# Large ribosomal subunit protein uL30-like 1 (Rpl7l1) in Mus musculus

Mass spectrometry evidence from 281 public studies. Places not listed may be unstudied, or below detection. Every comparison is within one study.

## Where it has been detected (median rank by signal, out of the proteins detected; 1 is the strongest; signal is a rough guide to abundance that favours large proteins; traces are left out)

* CGR8 cells [rank 670 of 6000 (1 study)]
* Pfa1 cells [rank 790 of 4100 (1 study)]
* pluripotent stem cells [rank 1100 of 7000 (1 study)]
* T-cell blasts [rank 890 of 4100 (1 study)]
* immortalized macrophages [rank 980 of 4900 (1 study)]
* gastruloids [rank 1000 of 5000 (1 study)]
* embryonic stem cells [rank 1000 of 4900 (25 studies, middle half 830 to 1200)]
* Pfa1 embryonic fibroblasts [rank 660 of 1900 (1 study)]
* activated B cells [rank 1300 of 7800 (2 studies, 1200 to 1400)]
* small cell lung cancer cells [rank 1200 of 5700 (1 study)]
* embryo [rank 1200 of 5700 (1 study)]
* Ba/F3 cells [rank 1100 of 4900 (3 studies, 930 to 1600)]
* J774A.1 cells [rank 1200 of 5900 (1 study)]
* retinal progenitor cells [rank 1100 of 4700 (1 study)]
* BMA3.1A7 cells [rank 1200 of 5500 (1 study)]
* head [rank 1300 of 5800 (1 study)]
* CD8+ T cells [rank 1400 of 6700 (12 studies, middle half 1300 to 2000)]
* BV-2 cells [rank 1500 of 6100 (4 studies, 660 to 2100)]
* Neuro-2a cells [rank 1400 of 5200 (4 studies, 720 to 2700)]
* hematopoietic progenitor cells [rank 1500 of 6600 (1 study)]
* blastocyst [rank 1400 of 5100 (2 studies, 1000 to 1700)]
* spleen B cells [rank 1500 of 5900 (2 studies, 1400 to 1600)]
* lung adenocarcinoma cells [rank 1500 of 5500 (1 study)]
* somites [rank 1800 of 7500 (1 study)]
* Hoxb8 progenitor cells [rank 1500 of 4800 (1 study)]
* anterior presomitic mesoderm [rank 1900 of 7500 (1 study)]
* LM3 cells [rank 1700 of 5800 (1 study)]
* fibroblasts [rank 1800 of 6400 (2 studies, 1100 to 2400)]
* mast cells [rank 1800 of 6600 (1 study)]
* pancreatic cancer organoids [rank 1600 of 5100 (1 study)]
* Y1 cells [rank 1300 of 3400 (1 study)]
* Hepa 1-6 cells [rank 1800 of 6100 (2 studies, 1400 to 2200)]
* Th17 cells [rank 1600 of 4600 (2 studies, 1500 to 1600)]
* spinal cord stem cell cultures [rank 1600 of 4900 (1 study)]
* spermatogonia [rank 1800 of 5900 (2 studies, 1800 to 1900)]
* small intestine epithelium [rank 1700 of 4900 (1 study)]
* primary myoblasts [rank 1800 of 5000 (2 studies, 1200 to 2300)]
* neural stem cells [rank 1900 of 6000 (2 studies, 940 to 2900)]
* cytotoxic T cells [rank 2000 of 6600 (5 studies, 1500 to 2200)]
* spinal cord neural stem cells [rank 1800 of 5400 (1 study)]
* T cells [rank 2000 of 6100 (3 studies, 1600 to 2700)]
* posterior presomitic mesoderm [rank 2200 of 7400 (1 study)]
* lung tumor-derived cells [rank 1200 of 2000 (1 study)]
* ML-1 cells [rank 2200 of 7000 (1 study)]
* preCFU-E bone marrow progenitors [rank 1700 of 4400 (1 study)]
* immortalized bone marrow-derived macrophages [rank 1800 of 4800 (4 studies, 1400 to 2200)]
* B cells [rank 2200 of 6800 (2 studies, 2000 to 2300)]
* B16-F10 cells [rank 2200 of 7400 (1 study)]
* neuroblastoma tumor [rank 2400 of 8200 (2 studies, 1300 to 3400)]
* microglia [rank 2200 of 7000 (5 studies, 1200 to 4000)]
* spermatocytes [rank 2200 of 7000 (1 study)]
* marginal zone B cells [rank 1900 of 4900 (1 study)]
* splenic marginal zone B cells [rank 1900 of 4900 (1 study)]
* CT26 cells [rank 1200 of 2100 (1 study)]
* muscle satellite cells [rank 1400 of 2700 (1 study)]
* muscle-tendon junction [rank 1600 of 3400 (1 study)]
* IMG microglial cells [rank 2400 of 7700 (2 studies, 2200 to 2600)]
* embryonic fibroblasts [rank 2100 of 5500 (21 studies, middle half 1700 to 2500)]
* NIH-3T3 cells [rank 2000 of 4900 (7 studies, 130 to 3000)]
* CD4+ T cells [rank 2300 of 6600 (8 studies, middle half 1900 to 2800)]
* RAW264.7 cells (Mus musculus with Streptococcus suis) [rank 1600 of 2800 (1 study)]
* LLC cells [rank 2200 of 5500 (1 study)]
* peritoneal macrophages [rank 2400 of 6800 (1 study)]
* Paneth cells (Mus musculus with Salmonella enterica) [rank 2000 of 4600 (1 study)]
* preMegE bone marrow progenitors [rank 1900 of 4200 (1 study)]
* blood progenitor cells [rank 2800 of 8300 (1 study)]
* N9 microglia [rank 2500 of 6300 (1 study)]
* intestinal organoids [rank 2300 of 5300 (2 studies, 2100 to 2600)]
* Th2 cells [rank 2700 of 7200 (2 studies, 2300 to 3000)]
* AML cells [rank 2400 of 5600 (1 study)]
* Paneth cells [rank 2100 of 4600 (1 study)]
* CLU177 cells [rank 2100 of 4100 (1 study)]
* MH22a cells [rank 2600 of 6300 (1 study)]
* kidney glomerulus [rank 3100 of 8800 (1 study)]
* naive CD8+ T cells [rank 2300 of 4700 (2 studies, 2100 to 2500)]
* bone marrow inflammatory monocytes [rank 2700 of 6700 (1 study)]
* C2C12 cells [rank 2600 of 6100 (2 studies, 2200 to 3100)]
* Hoxb8-derived macrophages [rank 2400 of 5100 (2 studies, 1900 to 3000)]
* RAW264.7 cells [rank 2500 of 5300 (3 studies, 1900 to 2500)]
* AML12 cells [rank 2200 of 4100 (3 studies, 1000 to 2700)]
* muscle stem cells [rank 2700 of 5900 (2 studies, 2100 to 3300)]
* naive CD4+ T cells [rank 2200 of 3800 (2 studies, 1700 to 2700)]
* bone marrow-derived macrophages [rank 2800 of 6300 (5 studies, 2500 to 4600)]
* MutuDC cells [rank 2900 of 6400 (1 study)]
* spinal cord macrophages [rank 3300 of 8400 (1 study)]
* cancer-associated fibroblasts [rank 2700 of 5500 (1 study)]
* bone marrow pro/pre-B cells [rank 2300 of 4200 (1 study)]
* intestine [rank 3200 of 8000 (1 study)]
* bEnd.3 cells [rank 2700 of 5600 (1 study)]
* cultured microglia [rank 3000 of 7000 (1 study)]
* spleen [rank 3100 of 7500 (9 studies, middle half 2800 to 3700)]
* hepatocytes [rank 2900 of 6600 (3 studies, 1100 to 3000)]
* activated CD4+ T cells [rank 2500 of 4600 (2 studies, 2200 to 2800)]
* KP-1 cells [rank 2200 of 3600 (1 study)]
* colon epithelium (Mus musculus with Citrobacter rodentium) [rank 2900 of 6300 (1 study)]
* C2C12 myotubes [rank 2300 of 3800 (3 studies, 2200 to 2400)]
* NSC-34 cells [rank 3000 of 6300 (1 study)]
* mIMCD-3 cells [rank 2600 of 5100 (2 studies, 2600 to 2700)]
* GT1-7 cells [rank 2400 of 4200 (1 study)]
* paw skin [rank 3100 of 6900 (2 studies, 2700 to 3600)]
* kidney medullary cells [rank 2400 of 4200 (1 study)]
* splenic red pulp macrophages [rank 3100 of 6400 (1 study)]
* thymus [rank 3400 of 7900 (2 studies, 2800 to 4000)]
* osteoclasts [rank 2300 of 3500 (1 study)]
* E0771 cells [rank 3000 of 6000 (1 study)]
* pancreatic epithelial cells [rank 2800 of 5400 (1 study)]
* Hoxb8-derived neutrophils [rank 2400 of 3900 (1 study)]
* colon epithelial cells [rank 3100 of 6200 (2 studies, 1900 to 4200)]
* liver-recruited macrophages [rank 2700 of 4600 (1 study)]
* hepatoma cells [rank 3700 of 8600 (1 study)]
* MEF cells [rank 2900 of 5100 (1 study)]
* macrophages [rank 3000 of 5500 (2 studies, 2800 to 3300)]
* preosteoclasts [rank 3100 of 5600 (1 study)]
* pancreas [rank 3600 of 7400 (2 studies, 3400 to 3800)]
* pancreatic cancer cells [rank 3600 of 7100 (1 study)]
* jejunum [rank 3700 of 7600 (2 studies, 3600 to 3900)]
* B16 cells [rank 3200 of 5600 (1 study)]
* gastric epithelial cells [rank 2900 of 4400 (1 study)]
* testis [rank 4100 of 8900 (2 studies, 2400 to 5800)]
* bone marrow monocytes [rank 2800 of 4200 (1 study)]
* skeletal muscle [rank 3400 of 5900 (2 studies, 1400 to 5300)]
* activated splenocytes [rank 3100 of 5000 (1 study)]
* iKras PDAC cells [rank 3200 of 5100 (1 study)]
* lineage-negative bone marrow cells [rank 2800 of 4000 (1 study)]
* lung [rank 3700 of 7100 (4 studies, 1300 to 5300)]
* small intestine [rank 3700 of 6900 (1 study)]
* peritoneal exudate cells [rank 3200 of 4700 (1 study)]
* tenocytes [rank 3700 of 6200 (1 study)]
* adipose tissue [rank 3800 of 6500 (1 study)]
* pancreatic islets [rank 4400 of 8500 (2 studies, 4000 to 4800)]
* blood myeloid cells [rank 3700 of 6000 (1 study)]
* intestinal epithelial cells [rank 4200 of 7300 (1 study)]
* lung tumor [rank 3700 of 5500 (1 study)]
* cardiac outflow tract [rank 4000 of 6200 (1 study)]
* colon [rank 4800 of 8800 (3 studies, 2100 to 5100)]
* lymph node T cells [rank 4300 of 7000 (1 study)]
* liver [rank 4400 of 7300 (14 studies, middle half 3800 to 4700)]
* cortical neurons [rank 4500 of 7300 (2 studies, 3200 to 5700)]
* primary neurons [rank 5100 of 9200 (1 study)]
* kidney tubules [rank 4400 of 6600 (1 study)]
* glomeruli [rank 5400 of 9700 (1 study)]
* glomerulus [rank 4700 of 7400 (2 studies, 3900 to 5400)]
* striatum [rank 5100 of 8800 (1 study)]
* lung fibroblasts [rank 4800 of 7100 (1 study)]
* round spermatids [rank 4700 of 7000 (1 study)]
* kidney [rank 5100 of 8200 (3 studies, 2800 to 6200)]
* embryo head [rank 5100 of 7400 (1 study)]
* gonadal white adipocytes [rank 5200 of 7600 (1 study)]

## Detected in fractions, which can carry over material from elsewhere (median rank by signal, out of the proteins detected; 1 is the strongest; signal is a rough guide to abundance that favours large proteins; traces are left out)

* pluripotent stem cells, chromatin [rank 200 of 5600 (1 study)]
* Neuro-2a cells, insoluble fraction [rank 130 of 800 (1 study)]
* embryonic stem cells, nucleus [rank 380 of 4900 (2 studies, 310 to 450)]
* C2C12 cells, nucleus [rank 490 of 5800 (1 study)]
* embryonic stem cells, acid-extracted histones [rank 230 of 1200 (1 study)]
* embryonic stem cells, chromatin [rank 480 of 3400 (6 studies, 61 to 620)]
* embryonic stem cells, mitotic chromosomes [rank 560 of 3100 (1 study)]
* iKras PDAC cells, RNA-bound proteins (OOPS interface) [rank 620 of 2200 (1 study)]
* T-cell blasts, T-cell immunological synaptosomes [rank 820 of 3300 (1 study)]
* T-cell blasts, exosomes [rank 880 of 3500 (1 study)]
* early differentiated embryonic stem cells, chromatin [rank 990 of 4200 (1 study)]
* epiblast stem cells, chromatin [rank 1100 of 4000 (1 study)]
* mesothelial cells, membranes [rank 1500 of 6000 (1 study)]
* bone marrow, membranes [rank 2500 of 8500 (1 study)]

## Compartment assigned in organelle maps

* nucleus, non-chromatin [E14TG2a cells]
* nucleus, including nuclear pore complex [cortical neurons]
* nuclear pore complex/nuclear [primary neurons]

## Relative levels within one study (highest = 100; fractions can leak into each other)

* blastocyst 100, morula 50, 8-cell embryo 37, late 2-cell embryo 10, down to 4-cell embryo 10
* paw skin 100, sciatic nerve 23, dorsal root ganglion 22, dorsal spinal cord 7
* fractions of neural stem cells: nucleus 100, whole 50, cytosol 39
* fractions of 4T1 cells: 2800 g pellet 100, small extracellular vesicles 65, blebbisomes 25, large extracellular vesicles 24

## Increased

* 8-cell embryo vs 4-cell embryo — mouse oocytes and preimplantation embryos — 3.9-fold (n=3)
* LPS + IL-4 stimulation vs naive — primary B cells from mouse lymph nodes, activated in culture — 2.1-fold (n=3)
* activated vs naive — primary B cells from mouse lymph nodes — 2.9-fold (n=3)
* LPS and IL-4 (24 h) vs naive — CD19+ B cells sorted from lymph nodes of adult C57BL/6 mice — 1.9-fold (n=3)
* TLR9 ligand added vs none, in wild-type B cells stimulated with anti-IgM and anti-CD40 — splenic CD23+ B cells from mice, purified and stimulated in vitro — 1.3-fold (n=4)
* TLR9 ligand added vs none, in Rock1 knockout B cells stimulated with anti-IgM and anti-CD40 — splenic CD23+ B cells from mice, purified and stimulated in vitro — 1.3-fold (n=4)
* blastocyst vs full-grown oocyte — blastocysts from C57BL/6J female x PWK/PhJ male mice, cultured in vitro from 8-cell embryos vs full-grown oocytes of C57BL/6J female mice — quantified only in Blastocyst (n=2)
* mTOR inhibitor (5 days) vs normal E4.5 — single pre-implantation mouse embryos — 2-fold (n=4)
* leukemia with heterozygous mutant IL7R vs control pro/pre-B cells — sorted CD45-intermediate B220-intermediate IgM-negative pro- and pre-B cell precursors from bone marrow of mice — 1.5-fold (n=3)
* leukemia with homozygous mutant IL7R vs control pro/pre-B cells — sorted CD45-intermediate B220-intermediate IgM-negative pro- and pre-B cell precursors from bone marrow of mice — 1.6-fold (n=3)
* CD3/CD28 activation for 24 h vs non-stimulated, empty vector — primary CD4+ T cells from mice transduced with an empty vector — 2.3-fold (n=4)
* CD3/CD28 activation for 48 h vs non-stimulated, empty vector — primary CD4+ T cells from mice transduced with an empty vector — 2.7-fold (n=4)
* CD3/CD28 stimulation for 48 h vs not stimulated, Foxk1 knockout — CD8+ T cells from wild-type mice — 2.3-fold (n=4)
* wild-type C. rodentium-attached cells (6 dpi) vs uninfected — EpCAM+ colonic epithelial cells sorted from distal colon of C57BL/6 mice — 1.5-fold (n=3)
* CRM12 C. rodentium-attached cells (6 dpi) vs uninfected — EpCAM+ colonic epithelial cells sorted from distal colon of C57BL/6 mice — 1.7-fold (n=3)
* Beng50 vs untreated, wild-type cells — cultured mouse cells with wild-type ZNG1 — 2.4-fold (n=4)
* CYLD-deficient vs wild-type, day 3 of reprogramming — mouse embryonic fibroblasts and early iPSC colonies during reprogramming with Yamanaka factors — 1.7-fold (n=3)
* CYLD-deficient vs wild-type, day 4 of reprogramming — mouse embryonic fibroblasts and early iPSC colonies during reprogramming with Yamanaka factors — 2-fold (n=3)
* day 3 vs day 0 of reprogramming, CYLD-deficient — mouse embryonic fibroblasts and early iPSC colonies during reprogramming with Yamanaka factors — 2-fold (n=3)
* 72 h vs 0 h — mouse embryonic stem cell-derived gastruloids — 1.7-fold (n=3)
* Kras G12D induction (doxycycline 24 h) vs uninduced — RNA-crosslinked protein interface fraction (OOPS) of mouse iKras pancreatic ductal adenocarcinoma cells — 1.8-fold (n=6)
* wild-type Citrobacter rodentium infection vs uninfected — intestinal epithelial cells isolated from the colon of mice — 2-fold (n=2)
* late 2-cell embryo vs late 1-cell embryo — mouse oocytes and preimplantation embryos — quantified only in late 2-cell (n=3)
* low arginine vs normal arginine medium, both with DMSO — mouse MBEC4 brain microvascular endothelial cells — 1.7-fold (n=3)
* low arginine vs normal arginine medium, both with GCN2iB — mouse MBEC4 brain microvascular endothelial cells — 1.6-fold (n=3)
* osmotic stress (sucrose 450 mosm/L, 24 h) vs control medium, both mock transfected — mouse embryonic fibroblast (MEF) cells — 1.7-fold (n=5)
* 24 h activation with anti-CD3/CD28 vs resting, young mice — naive CD4+ T cells purified from spleens of mice — 2.2-fold (n=3)
* round spermatids vs late diplotene spermatocytes — sorted male germ cells from mouse testis — 1.7-fold (n=3)

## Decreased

* quizartinib (24 h) vs untreated — mouse Ba/F3 cells expressing FLT3-ITD with the insertion in the juxtamembrane domain — 1.6-fold (n=4)
* PD184352 (2 uM) vs no inhibitor, both GP33-stimulated for 24 h — CD8 T cells sorted from lymph nodes of P14 TCR-transgenic mice after in vitro peptide stimulation — 1.8-fold (n=3)
* C. rodentium-attached vs non-attached cells, wild-type infection at 6 dpi — EpCAM+ colonic epithelial cells sorted from distal colon of C57BL/6 mice — 2.3-fold (n=3)
* C. rodentium-attached vs non-attached cells, CRM12 infection at 6 dpi — EpCAM+ colonic epithelial cells sorted from distal colon of C57BL/6 mice — 1.5-fold (n=3)
* oxaliplatin (50 uM, 48 h) vs vehicle — cultured dorsal root ganglion explants of adult wild-type mice — 2.2-fold (n=4)
* oxaliplatin (25 uM, 48 h) vs vehicle — cultured dorsal root ganglion explants of adult wild-type mice — 1.7-fold (n=4)
* 2i + LIF medium vs serum + LIF medium — chromatin purified by SPACE from 46C mouse embryonic stem cells — 1.7-fold (n=2)
* day 4 neutrophils vs day 0 progenitors, control cells — neutrophils differentiated from mouse Hoxb8 cells for 4 days vs mouse Hoxb8 cell-derived progenitors, before differentiation — 2-fold (n=3)
* Pam3CSK4 priming then transfected Kdo2-lipid A vs untreated — immortalized bone-marrow-derived macrophages from mice — 2.1-fold (n=3)
* differentiated enterocyte-like state (Wnt inhibition with IWP-2) vs crypt-like state (Wnt stimulation with CHIR99021) — mini-gut organoids grown from mouse Lgr5+ intestinal stem cells in Matrigel — 2.9-fold (n=3)
* differentiated (Wnt inhibition, IWP-2) vs crypt-like (Wnt stimulation, CHIR99021) — mini-gut organoids grown in Matrigel from mouse Lgr5+ intestinal stem cells — 2.9-fold (n=3)
* Neisseria OMVs (50 µg/mL, 24 h) vs PBS — mouse macrophages in culture — 1.8-fold (n=3)
* LPS (100 ng/ml, 24 h) vs untrained — macrophages differentiated in culture from mouse Hoxb8 progenitors with M-CSF — 1.5-fold (n=4)
* poly(I:C) (10 µg/ml, 24 h) vs untrained — macrophages differentiated in culture from mouse Hoxb8 progenitors with M-CSF — 2.1-fold (n=4)
* IL-4 vs untreated — cultured primary mouse mast cells — 1.6-fold (n=4)
* IgE and IL-4 vs untreated — cultured primary mouse mast cells — 1.9-fold (n=4)
* IL-4 and IL-33 vs untreated — cultured primary mouse mast cells — 1.8-fold (n=4)
* IgE, IL-4 and IL-33 vs untreated — cultured primary mouse mast cells — 2.6-fold (n=4)
* valinomycin with oleic acid vs valinomycin alone — mouse NIH-3T3 fibroblasts — 2-fold (n=3)
* postnatal day 5 vs day 2 — oocytes isolated from mouse ovaries — 3-fold (n=6)
* early diplotene vs late pachytene spermatocytes — sorted male germ cells from mouse testis — 1.9-fold (n=3)
* cold (5 °C) vs thermoneutral (30 °C), 3 weeks — subcutaneous white adipose tissue of male C57BL/6J mice — 1.5-fold (n=5)

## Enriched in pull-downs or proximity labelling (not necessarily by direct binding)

* EU-labelled vs no-EU control, 0 h of NANOG degradation — EU-RNA click-chemistry pull-downs from mouse embryonic stem cells — quantified only in EU 0 h (n=3)
* EU-labelled vs no-EU control, 2 h of NANOG degradation — EU-RNA click-chemistry pull-downs from mouse embryonic stem cells — quantified only in EU 2 h (n=3)
* Biotin-pd7SK pull-down vs scrambled Biotin-scr control — streptavidin pull-downs with biotinylated RNA oligonucleotides from lysate of mouse NSC-34 cells — quantified only in 7SK pull-down (n=3)
* FLAG-Trnp1 pull-down vs untagged Trnp1 control — anti-FLAG pull-downs from nuclear extracts of mouse P19 cells expressing Trnp1 — 2.4-fold (n=3)
* p3xFlag-HMGB1 pull-down vs non-tagged HMGB1 control, both LPS-treated — anti-FLAG pull-downs from culture supernatant of mouse SIM-A9 microglial cells with doxycycline-induced HMGB1 expression — 3.6-fold (n=3)

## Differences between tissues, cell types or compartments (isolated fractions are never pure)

* kidney vs liver, ZT4 — Mus musculus nuclear extract — 3.3-fold lower (n=3)
* kidney vs liver, ZT7 — Mus musculus nuclear extract — 2.2-fold lower (n=3)
* kidney vs liver, ZT10 — Mus musculus nuclear extract — 3.8-fold lower (n=3)
* lung vs liver, ZT7 — Mus musculus nuclear extract — 4.5-fold lower (n=3)
* nucleus vs whole cell input — mouse neural stem cells — 2-fold higher (n=4)
* nucleus vs cytosol — mouse neural stem cells — 2.4-fold higher (n=4)
* pDC vs cDC1 — Mus musculus — 2-fold lower (n=4)
* pDC vs cDC2 — Mus musculus — 1.8-fold lower (n=4)
* exosomes vs parental cell lysate — Mus musculus T-cell blasts — 43-fold lower (n=3)
* TIS vs parental cell lysate — Mus musculus T-cell blasts — 31-fold lower (n=3)